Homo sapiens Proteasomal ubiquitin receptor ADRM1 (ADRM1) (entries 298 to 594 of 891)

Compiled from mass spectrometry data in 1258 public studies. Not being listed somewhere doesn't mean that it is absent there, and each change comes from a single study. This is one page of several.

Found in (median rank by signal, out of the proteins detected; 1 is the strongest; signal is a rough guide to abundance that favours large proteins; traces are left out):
* reticulocytes — #670 of 1200 (1 study)
* intestinal organoid monolayers (Homo sapiens with microbial community) — #1600 of 6300 (1 study)
* iPSC-derived neural cells — #1800 of 8300 (1 study)
* U2OS cells — #1400 of 5000 (19 studies, middle half 920 to 2600)
* carotid atherosclerotic plaque — #1300 of 4400 (1 study)
* cerebral cortex — #1600 of 6200 (2 studies, 1200 to 1900)
* ECRF24 cells — #1100 of 3300 (1 study)
* NB4 cells — #1500 of 6000 (1 study)
* Huh7 cells (Homo sapiens with Dengue virus) — #850 of 1800 (1 study)
* T cells — #1200 of 3700 (7 studies, 730 to 2100)
* SaOS-2 cells — #1500 of 5400 (2 studies, 1300 to 1600)
* OE33 cells — #1300 of 4600 (2 studies, 1200 to 1500)
* prostate — #1400 of 4700 (2 studies, 1200 to 1500)
* WM239A cells — #1700 of 7200 (1 study)
* Flp-In 293 cells — #1800 of 7700 (1 study)
* triple-negative breast cancer cells — #950 of 2300 (1 study)
* PLB-985 cells — #1500 of 5900 (1 study)
* PANC-1 and stellate cell co-culture — #940 of 2200 (1 study)
* keratinocytes — #1300 of 4100 (6 studies, 800 to 2000)
* leukemic stem/progenitor cells — #1800 of 7800 (1 study)
* KYSE-270 cells — #1800 of 8300 (1 study)
* fibroblasts — #1500 of 5700 (6 studies, 500 to 3100)
* skeletal muscle myotubes — #1200 of 3400 (2 studies, 880 to 1500)
* mature monocyte-derived dendritic cells (Homo sapiens with human herpesvirus 1) — #1200 of 3800 (1 study)
* KG-1a cells — #1600 of 6000 (1 study)
* prostate tumor xenograft — #790 of 1500 (1 study)
* coronary artery endothelial cells — #1300 of 3900 (4 studies, 820 to 3100)
* urothelial tumoroids — #1300 of 3800 (1 study)
* SNU-C5 cells — #1800 of 8000 (1 study)
* A673 cells — #1600 of 5900 (2 studies, 1400 to 1700)
* NCH82 cells — #1000 of 2600 (1 study)
* SK-N-SH cells (Homo sapiens with West Nile virus) — #1200 of 3200 (1 study)
* SQ20B cells — #1200 of 3200 (1 study)
* hepatic stellate cells — #1600 of 6400 (1 study)
* retinal pigment epithelium — #1700 of 7100 (1 study)
* MCF7-TR cells — #740 of 1300 (1 study)
* T24 cells — #1400 of 4400 (4 studies, 760 to 1900)
* cerebral organoids — #1600 of 5700 (8 studies, middle half 1100 to 1900)
* lung — #1600 of 5800 (5 studies, 990 to 3400)
* SK-N-BE(2) cells — #1700 of 6600 (2 studies, 900 to 2500)
* LNCaP cells — #1600 of 6000 (7 studies, 910 to 3900)
* H441 cells — #1800 of 7600 (3 studies, 1600 to 1900)
* EBC-1 cells — #1500 of 5000 (2 studies, 1300 to 1700)
* RKO cells — #1500 of 5200 (9 studies, middle half 1200 to 1600)
* THP-1 macrophages — #1500 of 4800 (8 studies, middle half 1300 to 1700)
* MCF-7 cells — #1400 of 4600 (32 studies, middle half 830 to 1900)
* glioblastoma cells — #1500 of 5000 (6 studies, 1100 to 3300)
* urothelial tumor cells — #1300 of 3700 (1 study)
* iPSC-derived cortical neurons — #1600 of 5500 (2 studies, 640 to 2500)
* RPMI-8226 cells — #1700 of 6200 (2 studies, 1400 to 1900)
* bone marrow mesenchymal stromal cells — #1500 of 4800 (2 studies)
* pluripotent stem cells — #1600 of 5600 (1 study)
* germinal vesicle oocytes — #1600 of 6000 (1 study)
* A549 cells — #1700 of 6300 (26 studies, middle half 1200 to 1900)
* SK-N-SH cells (Homo sapiens with Japanese encephalitis virus) — #1200 of 3200 (1 study)
* HCT116 cells — #1500 of 5100 (32 studies, middle half 1200 to 1800)
* ReN-derived astrocytes — #1000 of 2300 (1 study)
* differentiated neural progenitor cells — #1600 of 5900 (1 study)
* Ewing sarcoma xenograft tumors (Homo sapiens with Mus musculus) — #1600 of 5600 (1 study)
* epithelial cells — #1100 of 2900 (1 study)
* Ishikawa cells — #1600 of 5400 (2 studies, 1100 to 2000)
* OVCAR-8 cells — #1700 of 6300 (2 studies, 910 to 2500)
* B-ALL cells — #910 of 1800 (1 study)
* SK-HEP-1 cells — #1300 of 3600 (1 study)
* THP-1 cells — #1500 of 4800 (17 studies, middle half 1200 to 1800)
* internal thoracic artery endothelial cells — #1200 of 3000 (1 study)
* LNCaP-abl cells — #930 of 1900 (1 study)
* JeKo-1 cells — #1600 of 5500 (1 study)
* mobilized peripheral blood CD34+ cells — #2000 of 8300 (1 study)
* intestine — #1100 of 2600 (1 study)
* THP-1 cells (Homo sapiens with Semliki Forest virus) — #1500 of 4900 (1 study)
* soleus muscle — #1300 of 3600 (1 study)
* H4 neuroglioma cells — #1300 of 3500 (1 study)
* SK-N-SH cells — #1200 of 3300 (1 study)
* embryonic stem cells — #1800 of 7200 (5 studies, 840 to 2600)
* monocyte-derived macrophages — #1600 of 5700 (7 studies, 410 to 2400)
* iPS cells — #1300 of 3400 (5 studies, 750 to 1600)
* C3A cells — #1300 of 3400 (1 study)
* ACHN cells — #1300 of 3400 (1 study)
* HPDE cells — #1100 of 2500 (1 study)
* NALM-6 cells — #2000 of 8100 (1 study)
* Huh7 xenograft tumor (Homo sapiens with Mus musculus) — #1500 of 4400 (1 study)
* epidermis of skin equivalent — #1300 of 3700 (1 study)
* iPSC-derived cardioids — #1500 of 4600 (1 study)
* epidermis — #1100 of 2600 (1 study)
* LUHMES cells — #1500 of 4700 (2 studies, 1100 to 1900)
* OE19 cells — #1300 of 3200 (1 study)
* olfactory neuroepithelial cells — #1200 of 2900 (1 study)
* granulosa cells — #1500 of 4600 (3 studies, 940 to 2400)
* aortic valve — #1400 of 3800 (1 study)
* bone marrow mesenchymal progenitor cells — #1300 of 3500 (1 study)
* giant cell tumor of bone cells — #1900 of 7000 (1 study)
* iPSC-derived retinal pigment epithelium — #1900 of 7600 (1 study)
* colorectal adenoma — #1600 of 5200 (2 studies, 1000 to 2200)
* cultured adipocytes — #1700 of 6000 (1 study)
* monocyte-derived mature dendritic cells (Homo sapiens with Human alphaherpesvirus 1) — #1400 of 3900 (1 study)
* articular chondrocytes — #1900 of 7200 (1 study)
* adrenal gland — #1900 of 6900 (2 studies, 1200 to 2500)
* dermal fibroblasts — #1600 of 5300 (10 studies, middle half 1200 to 2100)
* Patu-T cells — #1200 of 2800 (1 study)
* LX-2 cells — #1900 of 7300 (2 studies, 610 to 3200)
* CCRF-CEM cells — #1400 of 3600 (1 study)
* semen — #950 of 1800 (1 study)
* RMG-1 cells — #1100 of 2500 (1 study)
* astrocytes — #1400 of 4000 (3 studies, 1400 to 1900)
* dermal microvascular endothelial cells — #1800 of 6700 (2 studies, 1400 to 2300)
* pancreatic stellate cells — #1500 of 4200 (1 study)
* RPE1 cells — #1400 of 3800 (4 studies, 970 to 1500)
* pancreatic tumor — #2100 of 8200 (2 studies, 780 to 3300)
* skin fibroblasts — #1400 of 4100 (9 studies, middle half 1200 to 1800)
* SK-BR-3 cells — #1700 of 5600 (3 studies, 1100 to 3400)
* pancreas — #1700 of 5400 (4 studies, 400 to 3500)
* A549 cells (Homo sapiens with Influenza A virus) — #1900 of 7100 (4 studies, 1600 to 4300)
* LN-18 cells — #1100 of 2300 (1 study)
* podocytes — #1200 of 2900 (1 study)
* CuFi-5 cells — #1400 of 3700 (1 study)
* CA1 region of hippocampus — #1700 of 5300 (1 study)
* U-87 MG cells — #2000 of 7900 (2 studies, 1600 to 2500)
* kidney tubules — #1600 of 5000 (1 study)
* differentiated SH-SY5Y cells — #840 of 1300 (1 study)
* A549 cells (Homo sapiens with Simian adenovirus Y25 with Severe acute respiratory syndrome coronavirus 2) — #1800 of 6400 (1 study)
* patient-derived tumoroids — #1900 of 6600 (1 study)
* mature monocyte-derived dendritic cells — #1400 of 3800 (1 study)
* bone marrow — #1400 of 3800 (2 studies, 770 to 2100)
* sperm — #1300 of 3200 (8 studies, middle half 650 to 1500)
* ERα-CALUX cells — #1600 of 4700 (1 study)
* entorhinal cortex — #1600 of 4800 (1 study)
* enteroids — #1800 of 6300 (1 study)
* bronchial epithelial cells — #1400 of 3700 (3 studies, 390 to 2300)
* monocyte-derived mature dendritic cells — #1400 of 3900 (1 study)
* AMO-1 cells — #1500 of 3900 (2 studies, 520 to 2400)
* A549 cells (Homo sapiens with Influenza B virus) — #1700 of 5300 (1 study)
* left ventricle myocardium — #1200 of 2800 (1 study)
* fibroblasts (Homo sapiens with Human betaherpesvirus 5) — #1900 of 6900 (1 study)
* aortic smooth muscle cells — #1700 of 5300 (1 study)
* PC-3 and PC-3M cells — #1200 of 2600 (1 study)
* QH cells — #1400 of 3500 (1 study)
* peripheral blood leukemia cells — #1800 of 5600 (3 studies, 1700 to 2000)
* hippocampus — #1700 of 5300 (1 study)
* LGG275 astrocytoma cells — #1700 of 5300 (1 study)
* SUP-T1 cells — #1200 of 2700 (2 studies, 1100 to 1300)
* SUM159PT cells — #1800 of 5600 (5 studies, 1300 to 3200)
* SUIT-2 cells — #1100 of 2300 (2 studies, 1000 to 1200)
* AsPC-1 cells — #1500 of 4000 (3 studies, 1100 to 1700)
* hepatic progenitor cells — #1400 of 3400 (1 study)
* perirhinal cortex — #1700 of 4900 (1 study)
* iPSC-derived neurons — #2000 of 6800 (6 studies, 630 to 3700)
* Hs 766T cells — #1200 of 2400 (2 studies, 1000 to 1300)
* HFFF2 cells — #2000 of 6700 (1 study)
* pericytes — #1900 of 6500 (1 study)
* HPAC cells — #1200 of 2400 (3 studies, 600 to 1300)
* UM-UC-3 cells — #1500 of 4100 (2 studies, 1500 to 1600)
* LOUCY cells — #1400 of 3600 (1 study)
* cancer cell lines — #2000 of 6900 (2 studies, 1800 to 2200)
* ARPE-19 cells — #1900 of 6600 (2 studies, 1800 to 2100)
* DKFZ-BT40 cells — #1800 of 5600 (1 study)
* foreskin fibroblasts — #1700 of 5100 (2 studies, 1700 to 1800)
* Huh7 cells (Homo sapiens with MERS coronavirus) — #2000 of 6900 (1 study)
* C-33 A cells — #890 of 1400 (1 study)
* breast tumor — #1400 of 3200 (9 studies, middle half 1200 to 2400)
* NCI-H838 cells — #1400 of 3100 (1 study)
* HPB-ALL cells — #1400 of 3200 (1 study)
* NCI-H1650 cells — #1400 of 3300 (1 study)
* H1688 cells — #1100 of 2200 (1 study)
* QBI-293 cells — #2000 of 7000 (1 study)
* 2102Ep cells — #1400 of 3200 (1 study)
* hepatocyte-like cells — #1400 of 3300 (1 study)
* skeletal muscle — #1300 of 3000 (5 studies, 770 to 2300)
* tumor interstitial fluid — #1200 of 2200 (1 study)
* SCC13 cells — #1600 of 4400 (1 study)
* TIG-3 cells — #2000 of 6700 (1 study)
* right atrial appendage — #1500 of 3900 (1 study)
* peripheral blood AML blasts — #1800 of 5500 (1 study)
* H226 cells — #1400 of 3100 (1 study)
* H1792 cells — #1300 of 2900 (1 study)
* macrophages — #1500 of 3900 (1 study)
* iris — #1300 of 2800 (1 study)
* Capan-2 cells — #1200 of 2400 (3 studies, 1200 to 1900)
* colon submucosa/wall — #1400 of 3000 (1 study)
* kidney tubular epithelial cells — #2400 of 9200 (1 study)
* KBM-7 cells — #2200 of 7500 (1 study)
* cytotrophoblast progenitor cells — #1300 of 2900 (1 study)
* myocardium — #1900 of 6000 (1 study)
* brain — #1700 of 4900 (4 studies, 980 to 2800)
* U251 cells — #1800 of 5400 (3 studies, 1100 to 2600)
* myotubes — #1300 of 2500 (3 studies, 1000 to 1600)
* monocyte-derived mature dendritic cells (Homo sapiens with Human alphaherpesvirus 2) — #1600 of 3900 (1 study)
* cardiac organoids — #1800 of 5200 (2 studies, 1600 to 2000)
* iPSC-derived cardiomyocytes — #1900 of 6000 (7 studies, 1200 to 3700)
* osteosarcoma cells — #2100 of 7100 (1 study)
* U937 cells — #1800 of 5400 (6 studies, 1000 to 2900)
* high-grade glioma — #1500 of 3500 (2 studies, 1300 to 1600)
* PNT1A cells — #1800 of 5300 (1 study)
* pericytes (Homo sapiens with Human immunodeficiency virus 1 with Severe acute respiratory syndrome coronavirus 2) — #2000 of 6500 (1 study)
* PC-3 cells — #1900 of 5800 (10 studies, middle half 1300 to 2200)
* HSB-2 cells — #1500 of 3300 (1 study)
* KARPAS-45 cells — #1500 of 3400 (1 study)
* HPAF-II cells — #1300 of 2700 (3 studies, 1200 to 2100)
* A549-hACE2 cells (Homo sapiens with Severe acute respiratory syndrome coronavirus 2) — #2100 of 6700 (1 study)
* Caki-1 cells — #1300 of 2800 (2 studies, 1200 to 1400)
* iPSC-derived astrocytes — #2100 of 6800 (4 studies, 750 to 3300)
* patient-derived glioblastoma cells — #1600 of 4100 (1 study)
* SK-OV-3 cells — #1600 of 3900 (5 studies, 580 to 1800)
* HPNE cells — #1800 of 4900 (1 study)
* KM12C cells — #2100 of 6800 (1 study)
* gastric tumor stroma — #1000 of 1500 (1 study)
* urothelial cells — #2200 of 7500 (1 study)
* CD3+ T cells — #1400 of 3100 (1 study)
* MOLT-16 cells — #1500 of 3400 (1 study)
* TT cells — #2300 of 8100 (1 study)
* tumor — #2000 of 6200 (1 study)
* induced hepatocytes — #2000 of 5900 (1 study)
* nasal secretions — #960 of 1400 (1 study)
* oral squamous cell carcinoma tissue — #1100 of 1700 (1 study)
* VCaP cells — #2000 of 6300 (2 studies, 1600 to 2500)
* ovarian tumor — #2200 of 7300 (3 studies, 2100 to 2800)
* colon mucosa — #1700 of 4600 (2 studies, 1700 to 1800)
* A1847 cells — #1700 of 4400 (1 study)
* astrocytes (Homo sapiens with Severe acute respiratory syndrome coronavirus 2) — #1900 of 5600 (1 study)
* tear fluid — #1400 of 3100 (4 studies, 720 to 1900)
* pericytes (Homo sapiens with Severe acute respiratory syndrome coronavirus 2) — #2100 of 6500 (1 study)
* 143B cells — #1700 of 4500 (1 study)
* bronchoalveolar lavage fluid — #1500 of 3300 (2 studies, 1300 to 1700)
* H4 cells — #1900 of 5100 (1 study)
* HCT-15 cells — #2000 of 5900 (2 studies, 1700 to 2300)
* jejunal enteroids — #2100 of 6700 (1 study)
* A549-hACE2 cells — #2100 of 6700 (1 study)
* MDA-MB-436 cells — #1100 of 1600 (1 study)
* PEER cells — #1500 of 3400 (1 study)
* transplanted colon organoids — #1800 of 4700 (1 study)
* intermediate monocytes — #1700 of 4100 (1 study)
* testis — #1600 of 3900 (2 studies, 950 to 2300)
* N/TERT-1 keratinocytes — #2200 of 6900 (1 study)
* Huh7 cells (Homo sapiens with SARS coronavirus) — #2100 of 6500 (1 study)
* HepAD38 cells — #1700 of 4400 (1 study)
* N/TERT keratinocytes — #1800 of 4700 (1 study)
* BPH1 cells — #1100 of 1600 (1 study)
* heart — #1700 of 4200 (3 studies, 1300 to 1800)
* mature monocyte-derived dendritic cells (Homo sapiens with human herpesvirus 2) — #1600 of 3800 (1 study)
* thymus — #1500 of 3100 (1 study)
* SeAx cells — #1600 of 3500 (1 study)
* urothelial cells (Homo sapiens with BK polyomavirus) — #2300 of 7500 (1 study)
* regulatory T cells — #1500 of 3100 (1 study)
* MDA-MB-468 cells — #2100 of 6200 (4 studies, 1300 to 3300)
* GAMG cells — #2200 of 7000 (2 studies, 2000 to 2400)
* myospheres — #1300 of 2500 (1 study)
* CFPAC-1 cells — #1300 of 2200 (2 studies, 1100 to 1400)
* COR-L24 cells — #2500 of 8500 (1 study)
* blood neutrophils — #1700 of 4000 (5 studies, 1100 to 2700)
* terminal ileum — #1100 of 1500 (1 study)
* ABC-1 cells — #1600 of 3300 (1 study)
* medulloblastoma tumor — #2500 of 8300 (1 study)
* cardiac fibroblasts — #1500 of 3200 (2 studies)
* dermal lymphatic endothelial cells — #1800 of 4600 (1 study)
* HSMM-C3 cells — #1700 of 4100 (1 study)
* hepatocytes — #1700 of 3800 (6 studies, 1500 to 2100)
* myoblasts — #1400 of 2700 (2 studies, 1300 to 1500)
* BT12 cells — #1300 of 2400 (1 study)
* colon — #1800 of 4400 (6 studies, 760 to 2800)
* heart left ventricle — #2000 of 5500 (3 studies, 1700 to 2700)
* KM12 cells — #2000 of 5500 (2 studies, 1700 to 2300)
* ALL-SIL cells — #1600 of 3300 (1 study)
* A549-ACE2 cells (Homo sapiens with Severe acute respiratory syndrome coronavirus 2) — #2100 of 5700 (3 studies, 1400 to 3200)
* myoblasts (Homo sapiens with Zika virus) — #1600 of 3300 (1 study)
* lymph node — #1200 of 2000 (1 study)
* NCI-H660 cells — #2700 of 9500 (1 study)
* UPMD2 cells — #1500 of 3200 (1 study)
* anterior lens capsule — #2000 of 5500 (1 study)
* adipose-derived stem cells — #1500 of 3100 (1 study)
* TEX cells — #2300 of 6800 (1 study)
* induced neurons — #2100 of 5900 (5 studies, 1200 to 3200)
* colorectal tumor — #1800 of 4000 (5 studies, 1500 to 3500)
* conventional CD4+ T cells — #1500 of 3000 (1 study)
* SK-N-BE(2) cells (Homo sapiens with Human alphaherpesvirus 3) — #2100 of 5600 (1 study)
* SF188 cells — #1500 of 2800 (1 study)
* K029A cells — #2300 of 6600 (1 study)
* amniotic fluid cells — #1500 of 2700 (1 study)
* CD34+ bone marrow cells — #1800 of 4100 (1 study)
* valve interstitial cells — #2500 of 7600 (1 study)
* synovial membrane — #2400 of 7000 (1 study)
* Expi293F cells — #1700 of 3400 (1 study)
* UMRC-2 cells — #1400 of 2400 (1 study)
* chronic lymphocytic leukemia cells — #1800 of 3800 (3 studies, 1400 to 2100)
* coronary artery smooth muscle cells — #1700 of 3600 (2 studies, 1700 to 1800)
* CD34+ hematopoietic stem/progenitor cells — #2400 of 7000 (1 study)
* ventricular zone — #1500 of 2600 (1 study)
* teratoma — #1700 of 3400 (1 study)
* skin — #1700 of 3400 (7 studies, 340 to 2200)
* naive B cells — #1700 of 3300 (2 studies, 1200 to 2100)
* medulloblastoma — #2600 of 7700 (2 studies, 2400 to 2700)
* bone marrow stromal stem cells — #1800 of 3700 (1 study)
* interventricular septum — #2200 of 5400 (1 study)
* cortical plate — #1500 of 2600 (1 study)
* 786-O cells — #1400 of 2200 (1 study)
* urinary bladder — #2000 of 4600 (1 study)
* intestinal epithelial cell monolayers — #2200 of 5500 (1 study)
* SW48 cells — #1700 of 3400 (1 study)